# Plasma lipids of Ldlr-/- mice fed a cis-unsaturated high-fat diet

Ldlr-/- mice lack the LDL receptor, so LDL accumulates in their blood and they develop atherosclerosis readily. Male and female mice were fed for 16 weeks on a 60% fat diet made from lard and olive oil, which is rich in cis-monounsaturated oleic acid. Plasma lysophospholipids, phospholipids, diacylglycerols, triacylglycerols and cholesteryl esters were measured by reversed-phase LC-MS in positive mode.

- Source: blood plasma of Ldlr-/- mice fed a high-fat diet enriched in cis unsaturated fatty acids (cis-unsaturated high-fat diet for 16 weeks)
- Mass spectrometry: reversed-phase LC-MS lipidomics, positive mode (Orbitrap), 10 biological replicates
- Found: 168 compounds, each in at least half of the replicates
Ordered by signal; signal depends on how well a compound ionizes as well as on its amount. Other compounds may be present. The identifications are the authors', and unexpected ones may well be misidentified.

- PC 36:2
- PC 34:2
- PC 36:1
- PC 34:1
- LPC 16:0
- PC 38:6
- PC 36:4
- LPC 18:0
- PC 36:3
- PC 38:4
- TG 54:3
- TG 52:2
- PC 38:3
- CE 20:4
- TG 52:3
- TG 54:4
- LPC 18:1
- TG 54:5
- CE 22:6
- TG 56:6
- TG 54:2
- TG 56:7
- LPC 18:2
- PC 38:5
- CE 18:2
- TG 52:4
- PC 40:6
- TG 54:6
- TG 52:1
- TG 56:5
- LPC 20:4
- TG 58:8
- TG 50:1
- TG 50:2
- TG 56:8
- TG 56:3
- PC 34:0
- PC 38:2
- PC 40:7
- TG 50:3
- PC 34:3
- PC 32:0
- PC 40:5
- TG 52:5
- LPC 22:6
- TG 56:4
- TG 58:6
- PC 36:5
- TG 54:7
- TG 54:1
- TG 58:7
- CE 20:3
- LPC 20:3
- CE 18:1
- PC 38:7
- PC 40:4
- PC 40:8
- PC 38:1
- TG 56:2
- PC 36:0
- CE 20:5
- TG 50:4
- CE 22:5
- TG 52:6
- PC 32:1
- LPC 16:1
- TG 58:5
- CE 18:3
- TG 48:2
- TG 50:0
- PC 42:10
- DG 36:2
- TG 48:0
- TG 58:3
- LPC 20:1
- PE 38:6
- TG 48:3
- TG 54:8
- PC 40:3
- LPC 20:0
- TG 60:8
- TG 50:5
- TG 48:1
- TG 60:7
- TG 58:2
- TG 52:0
- TG 56:1
- LPC 22:5
- PC 32:2
- TG 58:4
- LPC 20:2
- PC 34:4
- PC 42:6
- CE 16:1
- TG 52:7
- DG 34:1
- PC 42:9
- LPC 24:0
- PC 42:7
- PC 40:2
- DG 32:2
- TG 60:6
- PC 42:5
- TG 60:3
- PE 38:5
- PC 36:6
- LPC 22:0
- PC 42:4
- LPE 18:0
- CE 16:0
- TG 50:6
- LPE 20:4
- PE 36:4
- DG 36:3
- DG 34:2
- LPE 22:6
- PE 40:7
- DG 36:1
- LPE 16:0
- TG 60:2
- CE 22:4
- PE 36:2
- LPC 22:4
- LPC 14:0
- LPC 24:1
- DG 38:5
- LPC 18:3
- TG 60:5
- LPC 22:1
- TG 58:1
- PC 42:8
- DG 38:2
- LPE 18:1
- TG 60:4
- DG 38:4
- DG 36:0
- TG 52:8
- PE 36:1
- PC 34:5
- CE 20:2
- DG 34:0
- LPE 18:2
- PE 34:1
- PC 38:8
- TG 50:7
- DG 36:4
- CE 24:6
- DG 38:6
- PE 36:3
- DG 32:0
- PC 36:7
- DG 38:3
- PE 34:2
- DG 38:1
- PC 32:3
- LPE 20:3
- LPC 22:3
- CE 24:4
- CE 24:5
- PE 36:5
- TG 60:1
- LPE 22:5
- CE 20:1
- CE 18:0
- DG 34:3
- PE 38:7
- DG 32:1
- CE 24:3

PC 36:2, PC 34:2, PC 36:1 and PC 34:1 lead the list, with LPC 16:0 and LPC 18:0 also in the top eight. Among the cholesteryl esters, CE 20:4 and CE 22:6 rank highest. Lipid classes ionize with very different efficiency, so ranks across classes do not reflect true relative amounts. Species are given as sum compositions, which do not separate isomers.